# Peptidase D (PEPD), Felis catus

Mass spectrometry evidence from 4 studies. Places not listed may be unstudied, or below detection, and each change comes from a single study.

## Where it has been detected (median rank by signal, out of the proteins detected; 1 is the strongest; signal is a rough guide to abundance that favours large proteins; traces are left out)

  connective tissue  #220 of 1800 (1 study)
  renal cortex  #330 of 2600 (1 study)
  adipose tissue  #170 of 350 (1 study)
  renal medulla  #520 of 2400 (1 study)
  blood serum  #870 of 1600 (1 study)
  skeletal muscle  #1000 of 2100 (1 study)
  oocytes  #1900 of 3200 (1 study)